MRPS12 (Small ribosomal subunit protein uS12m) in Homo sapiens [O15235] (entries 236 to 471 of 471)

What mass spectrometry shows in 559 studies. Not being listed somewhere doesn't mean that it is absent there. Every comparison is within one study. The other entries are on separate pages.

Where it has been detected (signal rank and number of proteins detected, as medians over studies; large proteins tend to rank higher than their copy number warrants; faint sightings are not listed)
* cortical organoids	rank 3500 of 6100 (1 study)
* hepatic stellate cells	rank 3600 of 6400 (1 study)
* MAST109 cells	rank 4200 of 8700 (1 study)
* jejunal mucosa	rank 3600 of 6400 (1 study)
* KG-1 cells	rank 3500 of 6000 (1 study)
* prostate cancer organoids	rank 3800 of 7100 (1 study)
* HPAF-II cells	rank 3200 of 4900 (1 study)
* liver	rank 3500 of 6100 (3 studies, 3400 to 5000)
* A2780 cells	rank 4000 of 7600 (2 studies, 3000 to 4900)
* enteroids	rank 3600 of 6300 (1 study)
* A549-hACE2 cells	rank 3700 of 6700 (1 study)
* KG-1a cells	rank 3500 of 6000 (1 study)
* U-87 MG cells	rank 4100 of 7900 (2 studies, 3400 to 4700)
* KMS-34 cells	rank 3100 of 4700 (1 study)
* Mast97 cells	rank 4300 of 8700 (1 study)
* skin tumor	rank 3700 of 6500 (1 study)
* UM-UC-3 cells	rank 3300 of 5200 (1 study)
* HUVEC	rank 4300 of 8900 (2 studies, 3600 to 5100)
* HCCLM3 cells	rank 3500 of 5800 (1 study)
* Caco-2 cells	rank 3300 of 5200 (3 studies, 2300 to 3500)
* transplanted colon organoids	rank 3800 of 6700 (1 study)
* GP2d cells	rank 3600 of 6200 (1 study)
* DLD-1 cells	rank 4400 of 8900 (3 studies, 3000 to 5200)
* cultured cancer cells	rank 4200 of 8300 (1 study)
* Caco-2 cells (Homo sapiens with Severe acute respiratory syndrome coronavirus 2)	rank 3200 of 4900 (3 studies, 2500 to 3300)
* A549-hACE2 cells (Homo sapiens with Severe acute respiratory syndrome coronavirus 2)	rank 3800 of 6700 (1 study)
* neural stem cells	rank 4200 of 8400 (2 studies, 3800 to 4700)
* AML cells	rank 3800 of 6600 (1 study)
* A549 cells (Homo sapiens with Severe acute respiratory syndrome coronavirus 2)	rank 3100 of 4500 (3 studies, 2000 to 3400)
* ovarian clear cell carcinoma cells	rank 3600 of 6100 (1 study)
* HEK293 Flp-In cells	rank 4300 of 8400 (1 study)
* esophagus	rank 3600 of 6000 (1 study)
* OPM-2 cells	rank 4200 of 8100 (1 study)
* NCI-H660 cells	rank 4500 of 9500 (1 study)
* THP-1 cells	rank 3600 of 6100 (8 studies, middle half 3000 to 4000)
* lentoid bodies	rank 4400 of 8700 (1 study)
* NB1 cells	rank 4300 of 8300 (2 studies, 3800 to 4800)
* left atrium	rank 3400 of 5300 (1 study)
* liver sinusoidal endothelial cells	rank 3900 of 6800 (1 study)
* BT-20 cells	rank 4300 of 8100 (1 study)
* Flp-In 293 cells	rank 4200 of 7700 (1 study)
* bone marrow mesenchymal stem cells	rank 4000 of 7100 (1 study)
* PNT1A cells	rank 3500 of 5300 (1 study)
* SIG-M5 cells	rank 3600 of 5800 (1 study)
* HFFF-TERT fibroblasts (Homo sapiens with Human betaherpesvirus 5)	rank 4200 of 7800 (1 study)
* AsPC-1 cells	rank 3900 of 6700 (1 study)
* gingival fibroblasts (Homo sapiens with Human alphaherpesvirus 1)	rank 3400 of 5200 (1 study)
* OCI-AML5 cells	rank 3700 of 5900 (1 study)
* giant cell tumor of bone cells	rank 4000 of 7000 (1 study)
* peripheral blood leukemia cells	rank 3600 of 5600 (2 studies, 3500 to 3700)
* MIA PaCa-2 cells	rank 3900 of 6400 (4 studies, 1100 to 4200)
* HPAC cells	rank 3800 of 6100 (1 study)
* metastatic pancreatic ductal adenocarcinoma tumor	rank 4000 of 7000 (1 study)
* ME-1 cells	rank 3700 of 5800 (1 study)
* embryoid bodies	rank 4100 of 7200 (1 study)
* soleus muscle	rank 3700 of 5800 (1 study)
* anterior lens capsule	rank 3600 of 5500 (1 study)
* CD4+CCR6+ T cells	rank 3500 of 5000 (1 study)
* HMy2.C1R cells	rank 4300 of 7700 (1 study)
* osteosarcoma cells	rank 4100 of 7100 (1 study)
* OECM-1 cells	rank 4000 of 6700 (1 study)
* A375 cells	rank 4100 of 6800 (7 studies, 2900 to 4700)
* foreskin fibroblasts	rank 4200 of 7200 (1 study)
* SK-N-BE(2) cells (Homo sapiens with Human alphaherpesvirus 3)	rank 3700 of 5600 (1 study)
* HFFF-TERT fibroblasts (Homo sapiens with human cytomegalovirus)	rank 4200 of 7300 (1 study)
* pancreas	rank 3900 of 6300 (2 studies, 3800 to 4100)
* ovarian tumor	rank 4500 of 8100 (2 studies)
* lung	rank 4900 of 9800 (2 studies)
* OCI-AML3 cells	rank 3900 of 6000 (1 study)
* cultured breast cell line	rank 4200 of 6900 (1 study)
* glioblastoma cells	rank 4700 of 8700 (2 studies, 3900 to 5500)
* LS180 cells	rank 5300 of 11000 (1 study)
* VCaP cells	rank 4000 of 6300 (2 studies, 3500 to 4600)
* hippocampal graft (Homo sapiens with Mus musculus)	rank 4500 of 7600 (1 study)
* A549 cells (Homo sapiens with Simian adenovirus Y25 with Severe acute respiratory syndrome coronavirus 2)	rank 4100 of 6400 (1 study)
* JJN-3 cells	rank 4700 of 8400 (1 study)
* SKM-1 cells	rank 4000 of 6000 (1 study)
* prefrontal cortex	rank 4800 of 8500 (1 study)
* ML-2 cells	rank 3900 of 5800 (1 study)
* luminal progenitor cells	rank 4000 of 5800 (1 study)
* MCF7 and T47D cells	rank 4500 of 7400 (1 study)
* ARPE-19 cells	rank 4800 of 8300 (1 study)
* COR-L24 cells	rank 4800 of 8500 (1 study)
* Hs 578T cells	rank 4000 of 5800 (1 study)
* A-498 cells	rank 4500 of 7400 (1 study)
* myocardium	rank 4100 of 6000 (1 study)
* EA.hy926 cells	rank 4700 of 7900 (2 studies, 4400 to 5000)
* melanoma	rank 4600 of 7300 (3 studies, 2100 to 4800)
* iPSC-derived microglia	rank 4400 of 6700 (2 studies, 4200 to 4600)
* MM6 cells	rank 4100 of 5900 (1 study)
* synovial membrane	rank 4500 of 7000 (1 study)
* organotypic epidermis	rank 4400 of 6700 (1 study)
* TEX cells	rank 4400 of 6800 (1 study)
* osteoblasts	rank 4600 of 7100 (1 study)
* brain microvascular endothelial cells	rank 4400 of 6500 (2 studies, 3700 to 5100)
* SW1990 cells	rank 4600 of 7000 (1 study)
* LPS141 cells	rank 4500 of 6600 (1 study)
* kidney tubular epithelial cells	rank 5200 of 9200 (1 study)
* BT-549 cells	rank 4800 of 7500 (1 study)
* D283 Med cells	rank 5400 of 9600 (1 study)
* white matter	rank 4600 of 6900 (1 study)
* dermal fibroblasts	rank 4800 of 7500 (2 studies, 4300 to 5300)
* CD34+ hematopoietic stem/progenitor cells	rank 4700 of 7000 (1 study)
* iPSC-derived neural cells	rank 5200 of 8300 (1 study)
* iPSC-derived cardiac cells	rank 4800 of 6800 (1 study)
* mesangial cells	rank 4800 of 6800 (1 study)
* hTERT RPE-1 cells	rank 5100 of 7800 (2 studies, 4500 to 5800)
* cholangiocytes	rank 5100 of 7500 (1 study)
* iPSC-derived neuronal cells	rank 5200 of 7600 (1 study)
* NCI-H929 cells	rank 5700 of 8500 (1 study)
* OCI-Ly1 cells	rank 5500 of 7900 (1 study)

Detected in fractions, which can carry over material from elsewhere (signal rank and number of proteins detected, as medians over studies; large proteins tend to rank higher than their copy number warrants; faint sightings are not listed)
* HEK293 cells, polysome fractions 9-10	rank 150 of 2900 (1 study)
* HEK293 cells, polysome fractions 11-20	rank 220 of 2300 (1 study)
* HEK293T cells, mitoribosomes	rank 120 of 580 (1 study)
* HEK293T cells, mitochondria	rank 440 of 2800 (2 studies, 390 to 480)
* HEK293 cells, mitochondria	rank 720 of 5600 (4 studies, 660 to 2000)
* U2OS cells, mitochondria-enriched membranes	rank 640 of 3900 (1 study)
* induced pluripotent stem cells, mitochondria-enriched membranes	rank 610 of 3300 (1 study)
* engineered vascular tissue, ECM-enriched extract (guanidine)	rank 950 of 7800 (1 study)
* IMR-90 cells, insoluble fraction	rank 1100 of 7300 (1 study)
* K562 cells, mitochondria soluble fraction	rank 620 of 2200 (1 study)
* K562 cells, mitochondria	rank 800 of 3100 (1 study)
* U2OS cells, mitochondrial membranes	rank 1000 of 3600 (1 study)
* MDA-MB-231 cells, membranes	rank 1100 of 4300 (1 study)
* IMR-90 cells, soluble fraction	rank 1800 of 7100 (1 study)
* glioblastoma cells, mitochondria-associated membranes	rank 2200 of 7500 (1 study)

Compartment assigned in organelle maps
* mitochondrion	U2OS cells, Flp-In 293 cells, MRC-5 cells, fibroblasts, liver, HEK293 cells, SGBS adipocytes, iNeurons, iPSC-CMs, A549 cells

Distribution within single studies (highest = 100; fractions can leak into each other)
* autonomic ganglia cancer cell lines 100, upper aerodigestive tract cancer cell lines 90, haematopoietic and lymphoid cancer cell lines 77, biliary tract cancer cell lines 70, down to urinary tract cancer cells 48
* SK-BR-3 cells 100, HCC1954 cells 76, MCF7 cells 74, LCC2 cells 69, down to HCC1937 cells 56
* EBV B lymphoblastoid cells cell surface 100, RS4;11 cells cell surface 67, BV-173 cells cell surface 56, REH cells cell surface 31, down to BEL-1 cells cell surface 27
* HL-60 cells 100, PLB-985 cells 87, KG-1a cells 69, KG-1 cells 69, down to Mono-Mac-6 cells 25
* SU.86.86 cells 100, KYSE-270 cells 57, TT cells 38, COR-L24 cells 12
* HepG2 cells 100, PH5CH hepatocytes 71, HuH-1 cells 70, PLC/PRF/5 cells 69, down to Hep3B cells 28
* K562 cells 100, MCF7 cells 89, BLM cells 83, SK-MEL-147 cells 81, down to NCI-H1975 cells 42
* HepG2 cells 100, PH5CM-LTb1 cells 76, HuH-1 cells 71, PH5CH cells 70, down to Hep3B cells 28
* fractions of MDA-MB-231 cells: motile vesicles 100, blebbisomes 36, large extracellular vesicles 23, small extracellular vesicles 2

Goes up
* 22Rv1 prostate cancer cells vs benign RWPE-1 cells, both in MEM [human 22Rv1 prostate cancer cells vs human RWPE-1 benign prostate epithelial cells]: 2.3-fold (n=3)
* PR8 virus with NS1 F103/M106 infection vs mock [human A549 cells]: 1.6-fold (n=6)
* EBV infection (4 days) vs uninfected [primary B cells isolated from human peripheral blood and cultured]: 1.7-fold (n=3)
* EBV infection (7 days) vs uninfected [primary B cells isolated from human peripheral blood and cultured]: 1.7-fold (n=3)
* EBV infection (14 days) vs uninfected [primary B cells isolated from human peripheral blood and cultured]: 1.6-fold (n=3)
* EBV infection (28 days) vs uninfected [primary B cells isolated from human peripheral blood and cultured]: 1.6-fold (n=3)
* NUP58 hypomorphic mutant clones vs empty vector control, both early passage [human HAP1 cells]: 1.4-fold (n=3)
* gefitinib-resistant HCC827/GR vs parental HCC827 [human HCC827 lung adenocarcinoma cells]: 1.6-fold (n=3)
* MFN2-FLAG re-expression vs MFN2 knockout [human HEK293 cells]: 1.7-fold (n=5)
* HCMV infection (72 h) vs mock, in wild-type cells [human HFF-1 foreskin fibroblasts]: 1.9-fold (n=4)
* narciclasine (24 h) vs DMSO [human HMC3 microglial cells]: 1.8-fold (n=3)
* Torin2 (24 h) vs DMSO [human HMC3 microglial cells]: 1.8-fold (n=3)
* FAM134A/C double knockout vs wild type [day-12 induced neurons derived from human H9 embryonic stem cells]: 1.7-fold (n=3)
* FAM134A/B/C triple knockout vs wild type [day-12 induced neurons derived from human H9 embryonic stem cells]: 2.5-fold (n=3)
* FAM134A/B/C and TEX264 quadruple knockout vs wild type [day-12 induced neurons derived from human H9 embryonic stem cells]: 2-fold (n=3)
* FAM134A/B/C, TEX264 and CCPG1 quintuple knockout vs wild type [day-12 induced neurons derived from human H9 embryonic stem cells]: 3.8-fold (n=3)
* CCPG1 loss added to FAM134A/B/C and TEX264 quadruple knockout (quintuple vs quadruple knockout) [day-12 induced neurons derived from human H9 embryonic stem cells]: 1.9-fold (n=3)
* iPSC 201B7 vs parental dermal fibroblasts [human induced pluripotent stem cells 201B7 vs human dermal fibroblasts HDF1388 in culture]: 2.7-fold (n=3)
* day 60 vs day 5 of maturation, cTnC D65A mutant [human iPSC-derived cardiomyocytes]: 3.1-fold (n=3)
* day 7 of differentiation vs day 0 iPSCs [human Ff-I01 iPSCs differentiated into hepatocyte-like cells in 2D culture]: 1.5-fold (n=3)
* day 9 of differentiation vs day 0 iPSCs [human Ff-I01 iPSCs differentiated into hepatocyte-like cells in 2D culture]: 1.7-fold (n=3)
* day 11 of differentiation vs day 0 iPSCs [human Ff-I01 iPSCs differentiated into hepatocyte-like cells in 2D culture]: 2-fold (n=3)
* day 13 of differentiation vs day 0 iPSCs [human Ff-I01 iPSCs differentiated into hepatocyte-like cells in 2D culture]: 2.1-fold (n=3); this study has 2 more such comparisons
* chronic BRAF-inhibitor resistant vs parental, both DMSO-treated [human K029A melanoma cells]: 1.7-fold (n=3)
* imatinib-resistant ImR vs parental K562, both drug-free [human K562 chronic myeloid leukemia cells and their imatinib-resistant derivative ImR]: 1.3-fold (n=4)
* hepatocellular carcinoma tumor vs adjacent non-tumorous liver [immune cell-depleted cell pellets (tumor, hepatocyte and stromal cells) from liver tissue of patients with hepatocellular carcinoma]: 2.6-fold (n=29)
* LNCaP prostate cancer cells vs benign RWPE-1 cells, both in MEM [human LNCaP prostate cancer cells vs human RWPE-1 benign prostate epithelial cells]: 3.6-fold (n=3)
* palbociclib (7 days) vs DMSO, serum-free medium for the last 24 h [human MDA-MB-231 breast cancer cells]: 1.3-fold (n=3)
* day 59 duct-like organoids vs day 13 pancreatic progenitors [pancreatic cells differentiated in vitro from human embryonic stem cell line HUES8]: 1.6-fold (n=3)
* 500 nM brequinar (7 days) vs DMSO [human PaTu-8902 pancreatic cancer cells]: 1.4-fold (n=3)
* PC3 prostate cancer cells vs benign RWPE-1 cells, both in MEM [human PC3 prostate cancer cells vs human RWPE-1 benign prostate epithelial cells]: 1.9-fold (n=3)
* KSFM vs MEM culture medium in RWPE-1 cells [human RWPE-1 benign prostate epithelial cells]: 1.8-fold (n=3)
* differentiation for 10 days vs undifferentiated, wild type [human SH-SY5Y neuroblastoma cells]: 1.6-fold (n=3)
* long-term endurance training vs untrained, in men [vastus lateralis skeletal muscle of adult men]: 1.3-fold (n=9)
* GPX1 shRNA knockdown vs non-targeting control shRNA [human T-5H-FC#1 myxoid liposarcoma model cells transduced with lentiviral shRNA, grown as adherent monolayer cultures]: 1.9-fold (n=3)
* Semliki Forest virus infection vs mock [human THP-1 cells]: 2-fold (n=4)
* temozolomide for 6 days vs untreated [human U251 glioblastoma cells under continuous temozolomide treatment]: 1.8-fold (n=5)
* TA shRNA knockdown vs no knockdown, both with doxycycline for 9 days [human WaGa Merkel cell carcinoma cells]: 2.1-fold (n=3)

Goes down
* ITM2B knockdown vs control [migrasomes purified from human 786-O renal carcinoma cells]: 1.5-fold (n=3)
* LPS (24 h) vs untreated [differentiated polarized monolayers of human ARPE-19 cells]: 3.8-fold (n=3)
* 3D culture vs 2D culture [human C3A hepatocellular carcinoma cells]: 1.6-fold (n=3)
* SARS-CoV-2 infection (24 h) vs mock [human Calu-3 cells]: 1.4-fold (n=3)
* IMT1 (24 h) vs untreated [cultured human cancer cells]: 2.8-fold (n=5)
* IMT1 (48 h) vs untreated [cultured human cancer cells]: 3-fold (n=5)
* IMT1 (96 h) vs untreated [cultured human cancer cells]: 5.7-fold (n=5)
* GC7 vs untreated [human DU145 prostate cancer cells]: quantified only in DU145 control (n=3)
* 20 µM berberine vs DMSO control [human HCT116 colon cancer cells]: quantified only in control (n=3, technical repeats)
* indisulam (24 h) vs DMSO [human HCT116 cells]: 1.5-fold (n=6)
* MRPS27 knockout vs wild type [human HEK293 cells]: quantified only in wild-type (n=4)
* GTPBP8 knockout vs wild type [mitochondria isolated from human HEK293 cells]: 2.1-fold (n=3)
* MFN2 knockout vs wild type [human HEK293 cells]: 1.7-fold (n=5)
* COX6B1 knockout vs wild type [human HEK293 cells]: 3.1-fold (n=3)
* ATP5F1B knockout vs wild type [human HEK293 cells]: 2.5-fold (n=3)
* doxycycline-induced SPG7 E409Q vs uninduced (DMSO) [human HEK cells with inducible His-tagged SPG7]: 4.1-fold (n=5)
* chronic heat stress 39 °C for 4 days vs 37 °C, Hsp90α knockout [human HEK293T cells]: 1.8-fold (n=3)
* ATP5PD knockout vs wild type [human HEK293T cells]: 1.5-fold (n=3)
* MG132 vs DMSO in complete medium [human HEK293T cells]: 1.5-fold (n=4)
* MG132 vs DMSO in cysteine-free medium [human HEK293T cells]: 1.7-fold (n=4)
* MLN4924 vs DMSO in cysteine-free medium [human HEK293T cells]: 1.5-fold (n=4)
* elesclomol with CuCl2 vs vehicle (DMSO) [human HT-1080 fibrosarcoma cells]: 1.4-fold (n=3)
* hydrogen peroxide (2 h, lysed 24 h later) vs untreated [proliferative early-passage human IMR90 lung fibroblasts]: 2.3-fold (n=3)
* day 28 of neuronal differentiation vs undifferentiated iPSCs [human KOLF2.1J iPSCs differentiated into neurons in culture]: 2-fold (n=5)
* GC7 vs untreated [human LNCaP prostate cancer cells]: 5-fold (n=3)
* day 15 of differentiation vs day 0, wild type [human LUHMES cells differentiated towards neurons in culture]: 1.5-fold (n=3)
* A-83-01 vs no inhibitor, both with TGFb [human LX2 hepatic stellate cells]: 1.5-fold (n=3)
* TGF-β1 (10 days) vs untreated [human MCF10A cells]: 1.5-fold (n=2)
* TR-57 (150 nM, 48 h) vs DMSO vehicle [human MDA-MB-231 triple-negative breast cancer cells]: 15-fold (n=11)
* BCL2 inhibitor (72 h) vs DMSO [human high-grade serous ovarian cancer cells]: quantified only in DMSO (n=3)
* β-boswellic acid (50 µM, 48 h) vs untreated [human PC-3 prostate cancer cells]: 1.5-fold (n=3)
* day 8 vs day 0 of neuronal induction, 2D culture [human ReNcell neural stem cells differentiated into neurons]: 1.6-fold (n=2)
* day 18 vs day 0 of neuronal induction, 2D culture [human ReNcell neural stem cells differentiated into neurons]: 1.3-fold (n=2)
* palbociclib alone (enlarged) vs palbociclib plus Torin1 for 6 days [human RPE1 cells arrested in G1 with palbociclib]: 1.3-fold (n=3)
* 10 µM TBBPA vs DMSO (8 days) [in vitro differentiated human SGBS adipocytes]: 2.3-fold (n=4)

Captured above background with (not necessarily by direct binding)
* TXNDC15-GFP pull-down vs control IP [GFP pull-downs from human cultured epithelial cells]: 4.7-fold (n=2)
* LNA phosphorothioate SSO pull-down vs beads alone [streptavidin bead pull-downs from lysates of differentiated human KM571 muscle cells]: quantified only in LNA SSO (n=3)
* 2'MOE phosphorothioate SSO pull-down vs beads alone [streptavidin bead pull-downs from lysates of differentiated human KM571 muscle cells]: quantified only in 2'MOE SSO (n=3)
* tcDNA phosphorothioate SSO pull-down vs beads alone [streptavidin bead pull-downs from lysates of differentiated human KM571 muscle cells]: quantified only in tcDNA SSO (n=3)
* tcDNA TSB-C1 pull-down vs beads alone [streptavidin bead pull-downs from lysates of differentiated human KM571 muscle cells]: quantified only in tcDNA TSB-C1 (n=3)
* tcDNA TSB-T3 pull-down vs beads alone [streptavidin bead pull-downs from lysates of differentiated human KM571 muscle cells]: quantified only in tcDNA TSB-T3 (n=3)
* RING1B pull-down vs IgG control, cycling cells [anti-RING1B pull-downs from human fibroblasts vs anti-IgG pull-downs from human fibroblasts]: quantified only in Cycling RING1B (n=3)
* RING1B pull-down vs IgG control, quiescent cells [anti-RING1B pull-downs from human fibroblasts vs anti-IgG pull-downs from human fibroblasts]: quantified only in Quiescent RING1B (n=3)
* RPS3A-GFP pull-down vs untagged control [anti-GFP pull-downs from human HCT116 cells]: 2.4-fold (n=3)
* GFP-METTL9 pull-down vs GFP alone [GFP-Trap pull-downs from human HEK-293 T-REx Flp-In cells]: 3.2-fold (n=3)
* L444P GCase pull-down vs empty vector control [anti-FLAG pull-downs from human Flp-In T-REx HEK293 cells inducibly expressing V5-FLAG-tagged GCase or empty vector]: 4.4-fold (n=2)
* FLAG-SCRIB pull-down vs control pull-down [anti-FLAG pull-downs from human HEK293T cells]: 22-fold (n=9)
* H1.2 pull-down vs empty beads [Strep-Tactin pull-downs from human HEK293T cell lysate]: 400-fold (n=3)
* H1.2 pull-down vs beads only [Strep-tag pull-downs from human HEK293T cell lysate with recombinant H1.2 bait vs Strep-tag pull-downs from human HEK293T cell lysate with no bait protein]: 19-fold (n=3)
* 3xFLAG-RRP1B pull-down vs empty FLAG vector, with non-targeting siRNA [anti-FLAG pull-downs from human HEK293T cells]: 2.3-fold (n=3)
* GFP-TRIB3 N-terminal deletion pull-down vs GFP alone [anti-GFP pull-downs from human HEK293T cells transiently expressing GFP-fusion proteins]: 6.8-fold (n=3)
* Flag-p62 pull-down vs empty vector pull-down [anti-Flag pull-downs from human HEK293T cells]: quantified only in Flag-p62 (n=3)
* HBc-HA pull-down vs empty vector control pull-down [anti-HA pull-downs from human HepG2-NTCP cells transfected with empty vector or HA-tagged hepatitis B virus core protein]: quantified only in HBc-HA (n=3)
* V5-CT45 pull-down vs V5 alone [anti-V5 pull-downs from human OVCAR5 ovarian cancer cells]: 2.2-fold (n=3)
* ARID1A antibody pull-down vs IgG control [anti-ARID1A co-immunoprecipitations from human UROtsa urothelial cells]: quantified only in ARID1A IP (n=3)
* Cav-1 pull-down vs IgG isotype control pull-down [anti-Cav-1 pull-downs from human XG-21 myeloma cells vs anti-IgG isotype control pull-downs from human XG-21 myeloma cells]: quantified only in Cav-1 IP (n=5)

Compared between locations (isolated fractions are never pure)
* membrane/organelle fraction vs cytosol, resting cells [Homo sapiens CD4+ T cells]: 4.1-fold higher (n=3)
* foreskin fibroblasts vs H9 embryonic stem cells [Homo sapiens]: 1.4-fold lower (n=3)
* foreskin fibroblasts vs HS980 embryonic stem cells [Homo sapiens]: 1.3-fold lower (n=3)
* MoVes vs small EVs [extracellular vesicles from human MDA-MB-231 breast cancer cells]: 52-fold higher (n=3)
* nucleus vs whole cell input [human neural stem cells]: 1.8-fold lower (n=4)
* nucleus vs cytosol [human neural stem cells]: 1.9-fold lower (n=4)